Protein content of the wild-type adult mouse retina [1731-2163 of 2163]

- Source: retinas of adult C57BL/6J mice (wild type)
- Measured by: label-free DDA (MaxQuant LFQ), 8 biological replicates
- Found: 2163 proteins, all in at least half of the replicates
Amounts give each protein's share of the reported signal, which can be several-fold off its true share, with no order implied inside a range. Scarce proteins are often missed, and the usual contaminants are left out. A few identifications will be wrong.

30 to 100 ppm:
- Abca8b
- Abi1
- Acaca
- Acbd3
- Ado
- Agfg1
- Akap8
- Aldh4a1
- Ank3
- Anxa2
- Apmap
- Arfgap2
- Arfip2
- Armc10
- Arr3
- Atg3
- Atp2b3
- Atp5if1
- Atxn2l
- Bbs5
- Bbs9
- Bcas2
- Bphl
- Brd3
- Bri3bp
- Bsn
- Cab39
- Cacna2d1
- Cap2
- Capns1
- Caskin1
- Cherp
- Cmpk2
- Col18a1
- Col4a1
- Cope
- Copz1
- Coro1a
- Cox4i2
- Cpne3
- Cpox
- Cryl1
- Csnk2a2
- Ctnnbl1
- Cul1
- Cul4a
- Cyp2d22
- Cyrib
- Dclk1
- Dcun1d1
- Dis3
- Dkc1
- Dnajb1
- Dnajb11
- Dnajb4
- Dnajb6
- Dpm1
- Ehd3
- Eif4g1
- Eif5
- Elavl3
- Emc2
- Endod1
- Esrrb
- Fam114a2
- Fam136a
- Fkbp2
- Fto
- Galk1
- Ggps1
- Ggt7
- Ghitm
- Gnai1
- Gsk3a
- Hip1r
- Hook3
- Hras
- Ide
- Itsn1
- Kbtbd11
- Kif1a
- Lamtor1
- Lamtor5
- Lap3
- Lars1
- Llgl2
- Lman2
- Lrp1
- Lrrc47
- Lsm14a
- Ly6h
- Lztfl1
- Macf1
- Map1s
- Map2k2
- Map2k4
- Mapda
- Marcksl1
- Mdm1
- Mettl3
- Mfap1b/Mfap1a
- Mpst
- Msra
- Mthfd1l
- Mybbp1a
- Nckap1
- Ngfr
- Nipsnap3b
- Nmral1
- Nolc1
- Nova2
- Nploc4
- Nr2e3
- Nt5e
- Nudt2
- Nup35
- Nxnl1
- Ociad1
- Oga
- Oplah
- Osgep
- Pacs1
- Pak3
- Pdcd5
- Pde12
- Pdlim5
- Pds5b
- Pfkfb2
- Phc2
- Phf5a
- Phgdh
- Pi4ka
- Pip5k1c
- Plec
- Plpbp
- Pls3
- Polr2c
- Pon1
- Ppfia2
- Ppp1r8
- Ppp6r3
- Prkcb
- Prpf31
- Prrc2c
- Psme3
- Pycr2
- Rap1gap
- Rbm17
- Relch
- Rnf2
- Rpl6
- Rps6ka5
- Sar1b
- Sart1
- Scamp3
- Sf3b4
- Sirt2
- Slc25a1
- Smndc1
- Smug1
- Snx2
- Snx6
- Son
- Src
- Ssbp1
- Stk24
- Strn3
- Strn4
- Stt3b
- Stub1
- Stx7
- Sugp2
- Supt16h
- Tbcc
- Tbl1x
- Tdrd7
- Tecpr1
- Them4
- Tjp2
- Tmem201
- Tmem33
- Tmx2
- Tor1aip1
- Ubap2l
- Ubqln1
- Ubxn6
- Uchl5
- Uggt1
- Vrk1
- Vsx2
- Vta1
- Vwa5a
- Wdr48
- Wdr5
- Xpo5

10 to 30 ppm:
- Aamdc
- Abce1
- Abhd16a
- Ablim2
- Acss2
- Afdn
- Agk
- Ahcyl2
- Aimp2
- Alkbh5
- Ampd2
- Ankmy2
- Ankrd33b
- Ano2
- Anxa4
- Ap1g1
- Apip
- Aqp1
- Arfgap1
- Arfgef1
- Arhgef7
- Arih2
- Arvcf
- Atad3a
- Atg7
- Atp8a2
- Atrx
- Bag5
- Brk1
- Brsk2
- Carhsp1
- Cartpt
- Cat
- Ccdc177
- Ccdc47
- Cdhr1
- Cdk9
- Celf1
- Cetn2
- Cfap20
- Cfap36
- Cfl2
- Cggbp1
- Chmp6
- Clasp1
- Cnot1
- Cnp
- Crkl
- Crnkl1
- Ctnnd1
- Cul4b
- Dad1
- Dag1
- Dcaf8
- Dip2b
- Dlg3
- Drap1
- Drg1
- Dync1i1
- Echdc1
- Eci2
- Eef1e1
- Eif2b5
- Eif3m
- Elp1
- Elp3
- Emc1
- Eml3
- Engase
- Epb41l1
- Eri3
- Ethe1
- Exog
- Exosc4
- Exosc6
- Faf1
- Fbn1
- Fbxo22
- Frg1
- Fxr1
- Gale
- Galk2
- Gar1
- Gatd1
- Gldc
- Glrx5
- Gnpda2
- Gss
- Gtf2b
- Gtf2f2
- Gucy2f
- Gyg1
- Hp1bp3
- Hsdl2
- Htra2
- Htt
- Idi1
- Ighg2b
- Igsf21
- Inpp5a
- Isca2
- Kctd8
- Kdm1a
- Kdm3b
- Klhl36
- Kpna6
- Lamb2
- Lamc1
- Lpcat1
- Lpgat1
- Lrit1
- Lrrc57
- Maip1
- Man2c1
- Map2k6
- Mesd
- Mogs
- Mpp1
- Mpv17
- Msh2
- Mtcl3
- Mtdh
- Mtnd1
- Mtor
- Nelfb
- Nhlrc2
- Nlgn3
- Nucb2
- Nudt5
- Nup155
- Nup62
- Nup98
- Otx2
- Paf1
- Parp1
- Pbdc1
- Pccb
- Pck2
- Pclo
- Pcna
- Pcyt1a
- Pcyt2
- Pdap1
- Pdcd4
- Pdcl
- Pde1b
- Pdxdc1
- Pex14
- Pfdn5
- Pfdn6
- Plaa
- Plcb4
- Plpp3
- Plxnb2
- Pmm1
- Polr2e
- Ppil4
- Prepl
- Prp4k
- Prpf38b
- Prpf40a
- Psmd8
- Pzp
- QNG1
- Rab28
- Rae1
- Rbm42
- Reps1
- Rimoc1
- Rp1l1
- Rpa3
- Rps24
- Rps26
- Rps6
- S100b
- Sbds
- Scarb2
- Scfd1
- Selenof
- Sh3glb1
- Skic8
- Slc1a4
- Slc25a33
- Slc4a3
- Smap2
- Smarca4
- Smarcd1
- Smchd1
- Smpd2
- Snx3
- Snx5
- Srp68
- Ssr1
- Ssr4
- Stard10
- Stat1
- Stat5b/Stat5a
- Stx16
- Syt2
- Tagln2
- Tamm41
- Tdrkh
- Tfam
- Them6
- Tln1
- Tm9sf3
- Tmed4
- Tmem35a
- Tpp2
- Trappc4
- Txndc17
- Uba6
- Ube2e3/Ube2e2
- Ube2z
- Ube3a
- Ubl4a
- Ubr4
- Ubxn4
- Umps
- Uprt
- Uqcc1
- Uqcc2
- Usp4
- Vps26a
- Vps45
- Wdr13
- Xpo7
- Ylpm1
- Znf428

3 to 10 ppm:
- A2m
- Agap1
- Get4
- Ppp2r5c
- Prrc1
- Ptpra
- Rpe
- Shoc2
- Thoc2